## Mus musculus Probable gluconokinase (Idnk)

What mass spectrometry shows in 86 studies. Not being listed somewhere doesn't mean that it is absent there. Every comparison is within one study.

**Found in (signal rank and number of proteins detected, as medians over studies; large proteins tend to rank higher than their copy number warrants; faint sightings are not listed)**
liver	rank 2400 of 5300 (61 studies, middle half 1800 to 2800)
IMG microglial cells	rank 3000 of 8300 (1 study)
pancreas	rank 3400 of 7900 (1 study)
hepatocytes	rank 3400 of 7600 (3 studies, 2100 to 4200)
kidney tubules	rank 3100 of 6100 (2 studies, 2900 to 3200)
γδT17 cells	rank 3300 of 6100 (1 study)
kidney	rank 3500 of 6600 (7 studies, 2700 to 4900)
CD4+ T cells	rank 4000 of 7100 (3 studies, 3800 to 4400)
CD8+ T cells	rank 4200 of 7500 (2 studies, 3300 to 5000)
lymph node T cells	rank 4400 of 7000 (1 study)
colon	rank 5000 of 8800 (1 study)
spleen	rank 4700 of 7300 (2 studies, 4000 to 5400)
subcutaneous adipose tissue	rank 5700 of 8700 (1 study)
visceral adipose tissue	rank 6100 of 8700 (1 study)
glomeruli	rank 6400 of 9700 (1 study)
brain	rank 7000 of 11000 (1 study)

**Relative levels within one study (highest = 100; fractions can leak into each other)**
liver 100, kidney 40, brain 17
liver 100, kidney 41, gonadal adipose tissue 26, large intestine 11, down to stomach 10

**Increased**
CD8 T cells sorted from lymph nodes of P14 TCR-transgenic mice after in vitro peptide stimulation; PD184352 (2 uM) vs no inhibitor, both GP33-stimulated for 24 h: 2.1-fold (n=3)
immortalized adult-derived mouse microglial (IMG) cells; LPS (24 h) vs untreated, in wild type cells: 1.6-fold (n=3)
kidney of 21-month-old male C57BL/6J mice; young plasma sEV injection vs PBS injection: 1.4-fold (n=4)
kidney of C57BL/6J mice; 4 weeks vs 1 week of age: 2.3-fold (n=10)
liver of male C57BL/6 mice; NPLC0393 vs no NPLC0393, both with CCl4: 1.5-fold (n=3)
liver of C57BL/6J mice; 4 weeks vs 1 week of age: 1.7-fold (n=10)
sciatic nerve of C57BL/6J mice; 14-week-old vs 4-week-old females: 1.7-fold (n=3)
subcutaneous white adipose tissue of male C57BL/6J mice; cold (5 °C) vs thermoneutral (30 °C), 3 weeks: 1.7-fold (n=5)

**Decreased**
primary B cells from mouse lymph nodes, activated in culture; LPS + IL-4 stimulation vs naive: 3.7-fold (n=3)
primary B cells from mouse lymph nodes; activated vs naive: 5.3-fold (n=3)
CD19+ B cells sorted from lymph nodes of adult C57BL/6 mice; LPS and IL-4 (24 h) vs naive: 2.1-fold (n=3)
B cells purified from lymph nodes of adult C57BL/6 mice; anti-CD40 (40 h) vs naive: 2.6-fold (n=3)
B cells purified from lymph nodes of adult C57BL/6 mice; anti-CD40 + IL-4 (40 h) vs naive: 4.1-fold (n=3)
B cells purified from lymph nodes of adult C57BL/6 mice; anti-IgM (40 h) vs naive: 9.1-fold (n=3)
B cells purified from lymph nodes of adult C57BL/6 mice; anti-IgM + anti-CD40 (40 h) vs naive: 6.3-fold (n=3); this study has 2 more such comparisons
CD8+ T cells from wild-type mice; CD3/CD28 stimulation for 48 h vs not stimulated, Foxk1 knockout: 1.9-fold (n=4)
decellularized extracellular matrix of colon from mice; DSS colitis day 10 vs healthy: 2.7-fold (n=5)
intestinal epithelial cells isolated from the colon of mice; wild-type Citrobacter rodentium infection vs uninfected: 1.3-fold (n=2)
kidney of adult male C57Bl6 mice; 30% caloric restriction vs ad libitum feeding, both with vehicle: quantified only in ad libitum (n=5)
liver of C57BL/6N-background mice; Apc/Smad4 intestinal cancer cachexia vs wild-type littermates, females: 1.3-fold (n=2)
liver of male C57BL/6 mice; CCl4 vs olive oil control: 1.6-fold (n=3)
livers of adult female mice after 24 h fasting; hepatocyte Tsc1 knockout with RagA GTP vs wild type: 1.5-fold (n=4)
liver of mice; Suox knockout vs wild type: 1.8-fold (n=5)
liver of mice; liver-specific Lonp1 knockout vs wild type: 2.2-fold (n=3)

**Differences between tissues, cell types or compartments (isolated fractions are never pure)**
Mus musculus; kidney vs brain: 2.4-fold higher (n=2)
Mus musculus; liver vs brain: 6-fold higher (n=2)